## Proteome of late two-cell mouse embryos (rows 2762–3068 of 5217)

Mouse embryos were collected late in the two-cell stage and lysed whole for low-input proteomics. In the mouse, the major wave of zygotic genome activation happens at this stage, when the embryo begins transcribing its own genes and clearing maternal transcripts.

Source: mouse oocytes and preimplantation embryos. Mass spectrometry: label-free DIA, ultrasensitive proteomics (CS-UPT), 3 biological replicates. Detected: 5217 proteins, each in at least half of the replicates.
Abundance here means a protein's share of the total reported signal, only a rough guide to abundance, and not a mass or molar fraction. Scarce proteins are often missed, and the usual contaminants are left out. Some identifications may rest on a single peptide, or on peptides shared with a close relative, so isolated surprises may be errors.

2762. Pus7; 33 ppm
2763. Pcid2; 33 ppm
2764. Vps35l; 33 ppm
2765. Pepd; 33 ppm
2766. Nup155; 33 ppm
2767. Mink1; 33 ppm
2768. Fibp; 33 ppm
2769. Aldoc; 33 ppm
2770. Rbm39; 33 ppm
2771. Nsmce3; 33 ppm
2772. Prps1; 33 ppm
2773. Trnt1; 33 ppm
2774. Erg28; 33 ppm
2775. Washc4; 33 ppm
2776. Ezr; 33 ppm
2777. Ptpn2; 33 ppm
2778. Dipk1a; 33 ppm
2779. Thumpd3; 33 ppm
2780. Pofut2; 33 ppm
2781. Hikeshi; 33 ppm
2782. Fnta; 32 ppm
2783. Shb; 32 ppm
2784. Mrps28; 32 ppm
2785. Rnf24; 32 ppm
2786. Ahctf1; 32 ppm
2787. Ppcs; 32 ppm
2788. Tomm40; 32 ppm
2789. Bub1; 32 ppm
2790. Bloc1s4; 32 ppm
2791. Tdpoz4; 32 ppm
2792. Vti1a; 32 ppm
2793. Apba2; 32 ppm
2794. Ubap2; 32 ppm
2795. Atg14; 32 ppm
2796. C1qbp; 32 ppm
2797. Coq6; 32 ppm
2798. Tet3; 32 ppm
2799. Lemd2; 32 ppm
2800. Lhpp; 32 ppm
2801. Ctsa; 32 ppm
2802. Csnk1g3; 32 ppm
2803. Cdk2; 32 ppm
2804. Ndufs5; 32 ppm
2805. Washc1; 32 ppm
2806. Pigk; 32 ppm
2807. Hmox2; 32 ppm
2808. Vcpkmt; 32 ppm
2809. Cpap; 32 ppm
2810. Hpcal1; 32 ppm
2811. Cog6; 32 ppm
2812. Flot1; 32 ppm
2813. Erich5; 32 ppm
2814. Nob1; 32 ppm
2815. Ramac; 32 ppm
2816. Plekha3; 32 ppm
2817. Mcee; 32 ppm
2818. Cecr2; 32 ppm
2819. Metap1d; 32 ppm
2820. Fn3krp; 32 ppm
2821. Capg; 32 ppm
2822. Slc19a3; 32 ppm
2823. Nusap1; 32 ppm
2824. Lzts1; 32 ppm
2825. Psap; 32 ppm
2826. Ascc1; 32 ppm
2827. Rbm26; 32 ppm
2828. Aplf; 32 ppm
2829. Fam117b; 32 ppm
2830. Stau1; 32 ppm
2831. Ubash3b; 32 ppm
2832. Pde6d; 32 ppm
2833. Ndufb5; 32 ppm
2834. U2af1; 32 ppm
2835. Smarcd2; 32 ppm
2836. Mccc1; 32 ppm
2837. Rab35; 32 ppm
2838. Golga4; 32 ppm
2839. Exosc3; 31 ppm
2840. Ttpal; 31 ppm
2841. Ddx54; 31 ppm
2842. Pcyox1l; 31 ppm
2843. Fntb; 31 ppm
2844. Usp39; 31 ppm
2845. Smarcb1; 31 ppm
2846. Abcc1; 31 ppm
2847. Ccndbp1; 31 ppm
2848. Timmdc1; 31 ppm
2849. Stk38; 31 ppm
2850. Ptma; 31 ppm
2851. Snapin; 31 ppm
2852. Pfdn5; 31 ppm
2853. Armc6; 31 ppm
2854. Yme1l1; 31 ppm
2855. Itch; 31 ppm
2856. Spcs3; 31 ppm
2857. Lrch4; 31 ppm
2858. Nsd1; 31 ppm
2859. Mipep; 31 ppm
2860. Mob2; 31 ppm
2861. Pbk; 31 ppm
2862. Slc9a8; 31 ppm
2863. Erh; 31 ppm
2864. Stxbp1; 31 ppm
2865. Tmem59; 31 ppm
2866. Snx8; 31 ppm, seen in 2 of 3
2867. Ogfod3; 31 ppm
2868. Mri1; 31 ppm
2869. Rb1cc1; 31 ppm
2870. Rpl10; 31 ppm
2871. Nt5c3b; 31 ppm
2872. Rabggtb; 31 ppm
2873. Pstpip1; 31 ppm
2874. Mepce; 31 ppm
2875. Ccdc69; 31 ppm
2876. Hook3; 31 ppm
2877. Pde3a; 31 ppm
2878. Med30; 31 ppm
2879. Drosha; 31 ppm
2880. Chlsn; 31 ppm
2881. Calu; 31 ppm
2882. Dnlz; 31 ppm
2883. Ddx27; 31 ppm
2884. Tpm1; 31 ppm
2885. Snrpd1; 31 ppm
2886. Mrpl58; 30 ppm
2887. Becn1; 30 ppm
2888. Dhx29; 30 ppm
2889. Casc3; 30 ppm
2890. Gtf2a1; 30 ppm
2891. Otud5; 30 ppm
2892. Thoc5; 30 ppm
2893. Mrpl38; 30 ppm
2894. Cog8; 30 ppm
2895. Lamb1; 30 ppm
2896. Clip2; 30 ppm
2897. Xxylt1; 30 ppm
2898. Vps13c; 30 ppm
2899. Cox6b2; 30 ppm
2900. Mdp1; 30 ppm
2901. Sf3b6; 30 ppm
2902. Trim11; 30 ppm
2903. Gltp; 30 ppm
2904. Nin; 30 ppm
2905. Gpat2; 30 ppm
2906. Usp4; 30 ppm
2907. Zc3h15; 30 ppm
2908. Fut8; 30 ppm
2909. Psmb8; 30 ppm
2910. Mtco1; 30 ppm, seen in 2 of 3
2911. Add3; 30 ppm
2912. Galk2; 30 ppm
2913. Trappc9; 30 ppm
2914. Nanos2; 30 ppm
2915. Setd6; 30 ppm
2916. Prkar1a; 30 ppm
2917. Mesd; 30 ppm
2918. Nudt19; 30 ppm
2919. Mcl1; 30 ppm
2920. Ptrhd1; 30 ppm
2921. Mkrn2; 30 ppm
2922. Apex1; 30 ppm
2923. Igf2bp2; 30 ppm
2924. Gcdh; 30 ppm
2925. Brap; 30 ppm
2926. Ehd2; 30 ppm
2927. Fmr1; 30 ppm
2928. Dhrs3; 29 ppm
2929. Dhx30; 29 ppm
2930. Yeats4; 29 ppm
2931. Srp14; 29 ppm
2932. Wdr81; 29 ppm
2933. Exoc4; 29 ppm
2934. Ralgps2; 29 ppm
2935. Lap3; 29 ppm
2936. Fam234a; 29 ppm
2937. Ddx18; 29 ppm
2938. mt-Co3; 29 ppm
2939. Arpc5; 29 ppm
2940. Cstf1; 29 ppm
2941. Enpp5; 29 ppm
2942. Ccdc9; 29 ppm
2943. Sar1b; 29 ppm
2944. Daam1; 29 ppm
2945. Ap3m1; 29 ppm
2946. Fdx1; 29 ppm
2947. Cdk11b; 29 ppm
2948. Naca; 29 ppm
2949. Agpat3; 29 ppm
2950. Clcn7; 29 ppm
2951. Tbc1d14; 29 ppm
2952. Ube4a; 29 ppm
2953. Get4; 29 ppm
2954. Xrcc6; 29 ppm
2955. Faim; 29 ppm
2956. Aldh1b1; 29 ppm
2957. Gpatch11; 29 ppm
2958. Slc16a1; 29 ppm
2959. Sbno1; 29 ppm
2960. Otud6b; 29 ppm
2961. Impdh1; 29 ppm
2962. Ttc38; 29 ppm
2963. Ntpcr; 29 ppm
2964. Psat1; 29 ppm
2965. Esrp1; 29 ppm
2966. Mre11; 29 ppm
2967. P01644 (Ig kappa chain V-V region HP R16.7); 29 ppm
2968. Incenp; 29 ppm
2969. Pcyt1b; 29 ppm
2970. Rab4a; 29 ppm
2971. Slc25a17; 29 ppm
2972. Pacsin3; 29 ppm
2973. Map1b; 29 ppm
2974. Rnf216; 28 ppm
2975. Pde12; 28 ppm
2976. Znf768; 28 ppm
2977. Rbbp9; 28 ppm
2978. Dtnbp1; 28 ppm
2979. Tmem165; 28 ppm
2980. Aacs; 28 ppm
2981. Sfn; 28 ppm
2982. Cluh; 28 ppm
2983. Pdlim5; 28 ppm
2984. Ndufs6; 28 ppm
2985. Eny2; 28 ppm
2986. Parp1; 28 ppm
2987. Nrbp1; 28 ppm
2988. Agpat2; 28 ppm
2989. Seh1l; 28 ppm
2990. Dppa4; 28 ppm
2991. H2bc1; 28 ppm
2992. Pdlim7; 28 ppm
2993. Pld3; 28 ppm
2994. Pacrgl; 28 ppm
2995. Decr1; 28 ppm
2996. Ggps1; 28 ppm
2997. Mrpl21; 28 ppm
2998. Nxf1; 28 ppm
2999. Actn3; 28 ppm
3000. Fam193a; 28 ppm
3001. Ykt6; 28 ppm
3002. Smarcad1; 28 ppm
3003. Gipc1; 28 ppm
3004. Babam1; 28 ppm
3005. Ccno; 28 ppm
3006. Them4; 28 ppm
3007. Slc44a1; 28 ppm
3008. Cstf3; 28 ppm
3009. Arf6; 28 ppm
3010. Scamp1; 28 ppm
3011. Mdc1; 28 ppm
3012. Adprs; 28 ppm
3013. Cpsf1; 28 ppm
3014. Eif3m; 28 ppm
3015. Mrpl27; 28 ppm
3016. Usp48; 28 ppm
3017. Myh14; 28 ppm
3018. Slc12a6; 28 ppm
3019. Kif4; 28 ppm
3020. Rps24; 28 ppm
3021. Nme2; 28 ppm
3022. Myorg; 28 ppm
3023. Serf2; 28 ppm
3024. Ggact; 28 ppm
3025. Rbm15; 28 ppm
3026. Spag7; 28 ppm
3027. Clvs2; 27 ppm
3028. Hccs; 27 ppm
3029. Mfn2; 27 ppm
3030. Pla2g6; 27 ppm
3031. Coq7; 27 ppm
3032. Gsk3b; 27 ppm
3033. Map4k4; 27 ppm
3034. Haus1; 27 ppm
3035. Bax; 27 ppm
3036. Gapdhs; 27 ppm
3037. Entpd2; 27 ppm
3038. Ik; 27 ppm
3039. Ncapd2; 27 ppm
3040. Tmed1; 27 ppm
3041. Rhob; 27 ppm
3042. Elavl1; 27 ppm
3043. Ctsc; 27 ppm
3044. Wdsub1; 27 ppm
3045. Naa38; 27 ppm
3046. Atp11c; 27 ppm
3047. Abl2; 27 ppm
3048. Srp68; 27 ppm
3049. Aak1; 27 ppm
3050. Rest; 27 ppm
3051. Usp16; 27 ppm
3052. Hspbap1; 27 ppm
3053. Pet117; 27 ppm
3054. Sumo3; 27 ppm
3055. Rrp36; 27 ppm
3056. Asrgl1; 27 ppm
3057. Dhx36; 27 ppm
3058. Cyb561d2; 27 ppm
3059. Gdap2; 27 ppm
3060. Arf4; 27 ppm
3061. B3glct; 27 ppm, seen in 2 of 3
3062. Spc25; 27 ppm
3063. Rimoc1; 27 ppm
3064. Slc25a48; 27 ppm
3065. Arfgef2; 27 ppm
3066. Sytl2; 27 ppm
3067. Acadvl; 27 ppm
3068. Htatsf1; 27 ppm